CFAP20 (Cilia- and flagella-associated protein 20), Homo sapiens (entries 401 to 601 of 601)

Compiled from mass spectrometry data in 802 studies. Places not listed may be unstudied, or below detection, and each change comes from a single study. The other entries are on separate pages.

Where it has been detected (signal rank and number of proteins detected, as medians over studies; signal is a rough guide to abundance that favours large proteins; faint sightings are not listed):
urothelial cells (Homo sapiens with BK polyomavirus) | rank 3900 of 7500 (1 study)
carotid atherosclerotic plaque | rank 3000 of 4400 (1 study)
N/TERT-1 keratinocytes | rank 3700 of 6900 (1 study)
urothelial cells | rank 3900 of 7500 (1 study)
differentiated neural progenitor cells | rank 3500 of 5900 (1 study)
liver spheroids | rank 3500 of 5900 (1 study)
pluripotent stem cells | rank 3400 of 5600 (1 study)
mesangial cells | rank 3800 of 6800 (1 study)
T2 cells | rank 3100 of 4700 (1 study)
BJ-5ta cells | rank 3700 of 6400 (1 study)
SK-BR-3 cells | rank 3400 of 5600 (1 study)
intestinal organoid monolayers (Homo sapiens with microbial community) | rank 3700 of 6300 (1 study)
synovial fibroblasts | rank 3600 of 6000 (1 study)
PLB-985 cells | rank 3600 of 5900 (1 study)
kidney tubular epithelial cells | rank 4500 of 9200 (1 study)
SK-MEL-28 cells | rank 4800 of 11000 (1 study)
LX-2 cells | rank 4000 of 7300 (2 studies, 3200 to 4800)
HL-60 cells | rank 3500 of 5700 (3 studies, 1900 to 4000)
MRC-5 cells | rank 3600 of 5900 (1 study)
osteosarcoma cells | rank 4000 of 7100 (1 study)
intestinal epithelial cell monolayers | rank 3500 of 5500 (1 study)
Panc 10.05 cells | rank 3500 of 5500 (1 study)
giant cell tumor of bone cells | rank 4000 of 7000 (1 study)
patient-derived tumoroids | rank 3900 of 6600 (1 study)
KG-1 cells | rank 3700 of 6000 (1 study)
hepatocytes | rank 3300 of 4800 (2 studies, 3000 to 3600)
HMC3 cells | rank 4300 of 8100 (2 studies, 4100 to 4500)
MRC-5 cells (Homo sapiens with Simian adenovirus Y25 with Severe acute respiratory syndrome coronavirus 2) | rank 3700 of 5900 (1 study)
SIG-M5 cells | rank 3700 of 5800 (1 study)
DKFZ-BT66 cells | rank 3600 of 5700 (1 study)
embryoid bodies | rank 4100 of 7200 (1 study)
ML-2 cells | rank 3700 of 5800 (1 study)
DKFZ-BT40 cells | rank 3600 of 5600 (1 study)
hESC-derived organoids | rank 4100 of 7200 (1 study)
AML blasts | rank 3700 of 5800 (2 studies, 3000 to 4500)
bone marrow mesenchymal stem cells | rank 4100 of 7100 (1 study)
K029A cells | rank 4000 of 6600 (1 study)
H4 cells | rank 3500 of 5100 (1 study)
prefrontal cortex | rank 4500 of 8500 (1 study)
luminal progenitor cells | rank 3800 of 5800 (1 study)
ME-1 cells | rank 3700 of 5800 (1 study)
mesenchymal stem cells | rank 4100 of 6900 (2 studies, 4000 to 4200)
Huh7 cells (Homo sapiens with SARS coronavirus) | rank 4000 of 6500 (1 study)
MEL202 R625G-DEG cells | rank 4400 of 7900 (1 study)
tumor | rank 3900 of 6200 (1 study)
MCF7 and T47D cells | rank 4300 of 7400 (1 study)
KG-1a cells | rank 3900 of 6000 (1 study)
EOL-1 cells | rank 3800 of 5900 (1 study)
iPSC-derived microglia | rank 4100 of 6700 (2 studies, 4000 to 4200)
colorectal cancer organoids | rank 4000 of 6300 (2 studies)
osteoblasts | rank 4200 of 7100 (1 study)
PL-21 cells | rank 3800 of 5700 (1 study)
SKM-1 cells | rank 3900 of 6000 (1 study)
stem cell-derived cerebral organoids | rank 3800 of 5600 (1 study)
Ewing sarcoma xenograft tumors (Homo sapiens with Mus musculus) | rank 3800 of 5600 (1 study)
kidney tubulointerstitium | rank 4200 of 6800 (1 study)
colorectal adenoma | rank 4000 of 6300 (2 studies, 3200 to 4800)
cancer cell lines | rank 4200 of 6900 (2 studies, 3600 to 4900)
proximal tubular epithelial cells | rank 4100 of 6400 (1 study)
monocyte-derived macrophages | rank 3900 of 5900 (3 studies, 3200 to 4400)
LNCaP AI cells | rank 4200 of 6700 (1 study)
TEX cells | rank 4200 of 6800 (1 study)
OCI-AML5 cells | rank 3900 of 5900 (1 study)
astrocytes (Homo sapiens with Severe acute respiratory syndrome coronavirus 2) | rank 3800 of 5600 (1 study)
SD-1 cells | rank 3900 of 5700 (1 study)
SET-2 cells | rank 4000 of 5900 (1 study)
exocrine pancreas parenchyma | rank 4000 of 5900 (1 study)
HFFF-TERT fibroblasts (Homo sapiens with Human betaherpesvirus 5) | rank 4600 of 7800 (1 study)
astrocytes (Homo sapiens with Human immunodeficiency virus 1 with Severe acute respiratory syndrome coronavirus 2) | rank 3900 of 5600 (1 study)
VL-17A cells | rank 4100 of 6100 (1 study)
organotypic epidermis | rank 4300 of 6700 (1 study)
HPAC cells | rank 4100 of 6100 (1 study)
kidney cortex | rank 4100 of 6200 (1 study)
JJN-3 cells | rank 4800 of 8400 (1 study)
renal proximal tubular epithelial cells (Homo sapiens with BK polyomavirus) | rank 4600 of 7500 (1 study)
renal proximal tubular epithelial cells | rank 4600 of 7500 (1 study)
fibroblasts (Homo sapiens with human cytomegalovirus) | rank 4400 of 6600 (1 study)
NCI-H929 cells | rank 5000 of 8500 (1 study)
HFFF-TERT fibroblasts (Homo sapiens with human cytomegalovirus) | rank 4700 of 7300 (1 study)
MD55A3 cells | rank 4800 of 7700 (1 study)
iPSC-derived retinal pigment epithelium | rank 4800 of 7600 (1 study)
synovial membrane | rank 4600 of 7000 (1 study)
cancer-associated fibroblasts | rank 4500 of 6700 (2 studies, 4200 to 4800)
KBM-7 cells | rank 4900 of 7500 (1 study)
white matter | rank 4700 of 6900 (1 study)
LM2 cells | rank 4800 of 7100 (1 study)
OCI-Ly1 cells | rank 5100 of 7900 (1 study)
foreskin fibroblasts | rank 4900 of 7200 (1 study)
fibroblasts (Homo sapiens with Murine respirovirus) | rank 5100 of 7300 (1 study)
RC-K8 cells | rank 5300 of 7800 (1 study)
MAST109 cells | rank 6000 of 8700 (1 study)

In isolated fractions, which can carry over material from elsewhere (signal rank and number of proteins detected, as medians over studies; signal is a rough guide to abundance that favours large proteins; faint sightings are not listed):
HEK293F cells, nucleus | rank 730 of 5100 (1 study)
HEK293 cells, Sarkosyl-soluble fraction | rank 600 of 3300 (1 study)
THP-1 macrophages, lipid droplets | rank 450 of 1600 (1 study)
HEK293 cells, chromatin | rank 900 of 4500 (1 study)
BEAS-2B cells, nucleus | rank 880 of 3600 (1 study)
HEK293 cells, exported nanoparticle-condensate complexes | rank 760 of 2500 (1 study)
IMR-90 cells, insoluble fraction | rank 1400 of 7300 (1 study)
IMR-90 cells, soluble fraction | rank 1600 of 7100 (1 study)
naive pluripotent stem cells, chromatin | rank 1400 of 5600 (1 study)
A549 cells, early endosomes (Homo sapiens with Influenza A virus) | rank 1800 of 7400 (1 study)
NGP cells, plasma membrane | rank 1600 of 5500 (1 study)
metastatic melanoma tissue, extracellular vesicles | rank 1700 of 6000 (1 study)

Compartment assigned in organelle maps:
nucleus | NCI-H2009 cells, Flp-In 293 cells, U2OS cells, CFBE41o- cells

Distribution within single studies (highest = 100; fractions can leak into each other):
RKO cells 100, induced pluripotent stem cells 35, HT-29 cells 32
RS4;11 cells 100, Kasumi-1 cells 99, NB4 cells 75, HEL92.1.7 cells 73, down to MM6 cells 31
SK-MEL-1 cells 100, A375 cells 80, SH-4 cells 79, RPMI-7951 cells 72, down to G-361 cells 41
adipocytes 100, stromal vascular fraction 27, white adipose tissue 26
HLE cells 100, SNU-387 cells 97, HepG2 cells 88, HLF cells 66, down to PLC/PRF/5 cells 38
NCI-H2030 cells 100, Jurkat cells 76, BLM cells 63, A431 cells 57, down to MCF7 cells 32
SW1990 cells 100, MIA PaCa-2 cells 81, Panc 10.05 cells 67, HPAC cells 49, down to PANC-1 cells 22
HLE cells 100, SNU-387 cells 96, PH5CM-LTb1 cells 94, PH5CH-LTm cells 91, down to PLC/PRF/5 cells 38
SK-OV-3 cells 100, IGROV1 cells 88, JHOC-5 cells 87, ES-2 cells 80, down to NIH:OVCAR-3 cells 44

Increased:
22Rv1 prostate cancer cells vs benign RWPE-1 cells, both in MEM — human 22Rv1 prostate cancer cells vs human RWPE-1 benign prostate epithelial cells — 1.6x (n=3)
triple-negative breast tumor vs matched adjacent non-tumor tissue — surgically resected breast tissue from patients with triple-negative breast cancer — 1.9x (n=9)
BT-549 triple-negative breast cancer cells vs non-tumorigenic MCF-10A cells — human BT-549 breast cancer cells vs human MCF-10A breast epithelial cells — 1.6x (n=9)
alpha variant SARS-CoV-2 (7 days) vs not infected — human Calu-3 lung adenocarcinoma cells — 1.4x (n=3)
development group (neonates and infants) vs children and adults — brain microvessels isolated from post-mortem human cortex — 2.2x (n=10)
day 70 vs day 0 of differentiation — human cerebral organoids derived from stem cells — 1.5x (n=4)
day 120 vs day 0 of differentiation — human cerebral organoids derived from stem cells — 1.3x (n=4)
colon tumour vs non-tumour mucosa — extracellular vesicles isolated from the interstitium of human colon tissue — 3.7x (n=10)
embryoid bodies vs iPSCs — embryoid bodies differentiated from human hi12 iPSCs vs human hi12 induced pluripotent stem cells — 1.4x (n=3)
MG132 vs DMSO in cysteine-free medium — human HEK293T cells — 1.6x (n=4)
day 2 vs day 0 of neuronal differentiation — H9 human embryonic stem cells differentiating into induced neurons by NGN2 induction — 1.4x (n=2)
day 4 vs day 0 of neuronal differentiation — H9 human embryonic stem cells differentiating into induced neurons by NGN2 induction — 1.7x (n=2)
day 6 vs day 0 of neuronal differentiation — H9 human embryonic stem cells differentiating into induced neurons by NGN2 induction — 1.9x (n=2)
day 8 vs day 0 of neuronal differentiation — H9 human embryonic stem cells differentiating into induced neurons by NGN2 induction — 1.6x (n=2); this study has 2 more such comparisons
day 14 of neuronal induction vs undifferentiated iPSCs — human iPSC-derived cells carrying doxycycline-inducible NGN2, cultured feeder-free — 1.7x (n=3)
day 3 of neuronal differentiation vs undifferentiated iPSCs — human KOLF2.1J iPSCs differentiated into neurons in culture — 1.7x (n=5)
day 7 of neuronal differentiation vs undifferentiated iPSCs — human KOLF2.1J iPSCs differentiated into neurons in culture — 1.8x (n=5)
day 10 of neuronal differentiation vs undifferentiated iPSCs — human KOLF2.1J iPSCs differentiated into neurons in culture — 1.9x (n=5)
day 14 of neuronal differentiation vs undifferentiated iPSCs — human KOLF2.1J iPSCs differentiated into neurons in culture — 1.9x (n=5)
day 21 of neuronal differentiation vs undifferentiated iPSCs — human KOLF2.1J iPSCs differentiated into neurons in culture — 1.5x (n=5)
day 3 vs day 0 of doxycycline-induced NGN3 differentiation — human NGN3-inducible iPSC-derived neurons (NGN3m line) differentiated in culture — 2x (n=3)
chronic BRAF-inhibitor resistant vs parental, both DMSO-treated — human K029A melanoma cells — 1.4x (n=3)
imatinib-resistant ImR vs parental K562, both drug-free — human K562 chronic myeloid leukemia cells and their imatinib-resistant derivative ImR — 2.3x (n=4)
formalin-fixed paraffin-embedded vs fresh frozen preservation — WHO grade I meningioma tumour tissue from patients — 2.3x (n=8)
rosiglitazone vs DMSO (8 days) — in vitro differentiated human SGBS adipocytes — 1.5x (n=3)
retinoic acid in 10% FBS for 6 days vs undifferentiated — human SH-SY5Y neuroblastoma cells — 1.6x (n=3)
retinoic acid then retinoic acid plus TPA in 10% FBS for 6 days vs undifferentiated — human SH-SY5Y neuroblastoma cells — 1.9x (n=3)
retinoic acid in 3% FBS for 6 days vs undifferentiated — human SH-SY5Y neuroblastoma cells — 2.1x (n=3)
8 days vs 0 min of differentiation — human pluripotent stem cells differentiating into cerebral organoids — 1.5x (n=4)
SW620 vs SW480 cells — human SW620 colorectal adenocarcinoma cells vs human SW480 colorectal adenocarcinoma cells — 1.4x (n=3)

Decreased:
thalidomide-degrader-resistant vs parental — human A1847 ovarian cancer cells — 2.5x (n=4)
term vs second trimester gestation — extracellular vesicles isolated from human amniotic fluid — 2x (n=6)
EBV infection (2 days) vs uninfected — primary B cells isolated from human peripheral blood and cultured — 1.6x (n=3)
EBV infection (4 days) vs uninfected — primary B cells isolated from human peripheral blood and cultured — 2.3x (n=3)
EBV infection (7 days) vs uninfected — primary B cells isolated from human peripheral blood and cultured — 3.1x (n=3)
EBV infection (14 days) vs uninfected — primary B cells isolated from human peripheral blood and cultured — 2.7x (n=3)
EBV infection (28 days) vs uninfected — primary B cells isolated from human peripheral blood and cultured — 2.3x (n=3)
Plasmax vs DMEM culture medium — human CRL-1620 brain cancer cells — 1.8x (n=3)
90 days of differentiation vs undifferentiated stem cells — human neocortex-derived neuroepithelial stem cell cultures — 1.6x (n=3)
induced hepatocytes vs iPSCs, both control — induced hepatocytes differentiated from human iPSCs in culture vs human induced pluripotent stem cells — 1.5x (n=5)
FAM134A/B/C, TEX264 and CCPG1 quintuple knockout vs wild type — day-12 induced neurons derived from human H9 embryonic stem cells — 1.5x (n=3)
CCPG1 loss added to FAM134A/B/C and TEX264 quadruple knockout (quintuple vs quadruple knockout) — day-12 induced neurons derived from human H9 embryonic stem cells — 1.3x (n=3)
day 60 vs day 5 of maturation, wild type — human iPSC-derived cardiomyocytes — 2x (n=3)
day 13 of differentiation vs day 0 iPSCs — human Ff-I01 iPSCs differentiated into hepatocyte-like cells in 2D culture — 1.4x (n=3)
day 17 of differentiation vs day 0 iPSCs — human Ff-I01 iPSCs differentiated into hepatocyte-like cells in 2D culture — 1.9x (n=2)
day 21 of differentiation vs day 0 iPSCs — human Ff-I01 iPSCs differentiated into hepatocyte-like cells in 2D culture — 1.5x (n=3)
basal-out suspension culture vs Matrigel culture, both in differentiation medium for 6 days — human jejunal enteroids derived from adult stem cells — 2x (n=4)
apical-out suspension culture vs Matrigel culture, both in differentiation medium for 6 days — human jejunal enteroids derived from adult stem cells — 1.8x (n=4)
ATP6V1E1 knockdown vs non-targeting control — lysosomes isolated by Lyso-IP from human K562 CRISPRi cells (total lysosomal extract) — 1.5x (n=3)
differentiation day 3 (72 h) vs proliferating myoblasts (day -1) — immortalized human KM155C25 skeletal muscle satellite cells — 1.7x (n=3)
differentiation day 4 (96 h) vs proliferating myoblasts (day -1) — immortalized human KM155C25 skeletal muscle satellite cells — 1.7x (n=3)
day 15 of differentiation vs day 0, wild type — human LUHMES cells differentiated towards neurons in culture — 1.7x (n=3)
day 10 vs day 1 of differentiation, with IGF1 — primary human myotubes differentiated in culture from skeletal muscle myoblasts in serum-free medium — 1.6x (n=4)
2 days after wounding vs 1 day after wounding — full-thickness skin biopsies from leg wounds of healthy older adults — 2x (n=14)
500 nM decitabine vs untreated — human SKOV3-IP1 ovarian cancer cells — 1.6x (n=3)
PMA-differentiated M0 macrophages vs undifferentiated THP-1 monocytes — PMA-differentiated human THP-1 macrophages vs human THP-1 cells — 1.8x (n=3)
temozolomide for 6 days vs untreated — human U251 glioblastoma cells under continuous temozolomide treatment — 2.7x (n=5)
temozolomide for 10 days vs untreated — human U251 glioblastoma cells under continuous temozolomide treatment — 2.2x (n=5)

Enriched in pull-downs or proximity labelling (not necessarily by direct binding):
DHX15 pull-down vs control IgG — immunoprecipitates from cultured human cells carrying a control Renilla sgRNA — 8.9x (n=3)
anti-FLAG (FLAG-TCF7L1) pull-down vs IgG control — chromatin immunoprecipitates from doxycycline-induced human H9-TCF7L1 embryonic stem cells — quantified only in FLAG-TCF7L1 (n=3)
TurboID-UPF3B wild type vs TurboID control — proximity-labelled proteins in human Flp-In T-REx 293 UPF3B knockout cells — quantified only in UPF3B wild type (n=3)
full-length RNPS1-TurboID vs NLS-TurboID control — streptavidin pull-downs of biotinylated proteins from human HEK293 Flp-In T-REx cells expressing FLAG-TurboID constructs — 9.3x (n=4)
RNPS1 C-terminal deletion-TurboID vs NLS-TurboID control — streptavidin pull-downs of biotinylated proteins from human HEK293 Flp-In T-REx cells expressing FLAG-TurboID constructs — 3.5x (n=4)
full-length RNPS1-UltraID vs NLS-UltraID control — streptavidin pull-downs of biotinylated proteins from human HEK293 Flp-In T-REx cells expressing Myc-UltraID constructs — 8.3x (n=4)
BioID2-RPA1 pull-down vs parental cells without bait, untreated — streptavidin pull-downs of biotinylated proteins from human HEK293 Flp-In T-REx cells — quantified only in RPA1 untreated (n=3)
YAP1 antibody IP in parental cells vs YAP1 antibody IP in YAP1 knockout cells — endogenous immunopurifications from human HEK293A cells — 3.2x (n=3)
EGFP-RBM10 pull-down vs EGFP alone, both untreated — anti-GFP pull-downs from human HEK293T cells expressing EGFP-RBM10 vs anti-GFP pull-downs from human HEK293T cells expressing EGFP — quantified only in RBM10 untreated (n=3)
CEP70 CC1-2 fragment pull-down vs RAF1 control pull-down — anti-FLAG pull-downs from human HEK293T cells transfected with N-terminal Strep-Flag-tagged constructs — quantified only in CEP70 CC1-2 (n=6)
GFP-PP1-NIPP1 pull-down vs GFP alone — anti-GFP pull-downs from human HEK293T cells — quantified only in GFP-PP1-NIPP1 (n=3)
probe BG135 pull-down vs control beads — streptavidin bead pull-downs from lysate of human INA-6 myeloma cells — 12x (n=3)
DDR1 pY484 phosphopeptide pull-down vs blocked beads — pull-downs from a mixed lysate of human Jurkat, MCF-7, MV4-11 and SK-N-BE2 cells — 2.2x (n=14, technical repeats)
CDK11 pull-down vs rabbit IgG, DMSO-treated cells — pull-downs from nuclear and chromatin lysates of human THP-1 cells — quantified only in CDK11 DMSO (n=3)
CDK11 pull-down vs rabbit IgG, OTS964-treated cells — pull-downs from nuclear and chromatin lysates of human THP-1 cells — quantified only in CDK11 OTS964 (n=3)
anti-SUMO2/3 IP vs control IgG IP, in SENP3 knockout cells — immunoprecipitates from human U2OS cells — 2.7x (n=3)

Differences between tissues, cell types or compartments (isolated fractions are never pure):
primary adipocytes vs stromal vascular fraction — Homo sapiens — 2.9x higher (n=7)
immune-enriched vs tumor-enriched cellular neighborhood — archival FFPE triple-negative breast cancer tissue, laser-microdissected cellular neighborhoods — 1.6x lower (n=4)
nucleus vs cytoplasm in mock-infected cells — Homo sapiens cultured cells — 8.7x higher (n=4)
FOXJ1-positive vs FOXJ1-negative epithelium — laser-microdissected epithelial cells from human fallopian tube lesions and high-grade serous carcinoma — 2.2x higher (n=25)
nuclear fraction vs cytoplasmic fraction — Homo sapiens HEK293F cells — 4.8x higher (n=4)
Huh-7 Lunet hepatoma cells vs HEK293 cells — Homo sapiens — 1.7x lower (n=4)
HUVECs vs iPSCs — Homo sapiens — 1.7x lower (n=3)
neurites vs somata, wild-type ZNF804A — Homo sapiens iPSC-derived cortical neurons — 4.1x lower (n=5)
KURAMOCHI vs NIHOVCAR3 cells — Homo sapiens — 1.6x higher (n=6)
CD44-negative GLAST-negative oligodendrocyte-like cells vs CD44-positive GLAST-positive astrocyte-like cells — sorted cells of the IDH1-mutant astrocytoma-derived line LGG275 after growth factor withdrawal — 1.5x higher (n=3)
RKO cells vs iPSCs — Homo sapiens — 2.8x higher (n=3)

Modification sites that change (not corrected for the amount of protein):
Y184 phosphotyrosine (Q9Y6A4): BTK L528W vs wild-type BTK, both DMSO-treated — human TMD8 lymphoma cells expressing BTK — 1.4x lower (n=2)
Y184 phosphotyrosine (Q9Y6A4): pirtobrutinib vs DMSO in wild-type BTK cells — human TMD8 lymphoma cells expressing BTK — 1.7x lower (n=2)
Y184 phosphotyrosine (Q9Y6A4): pirtobrutinib vs DMSO in BTK L528W cells — human TMD8 lymphoma cells expressing BTK — 2x lower (n=3)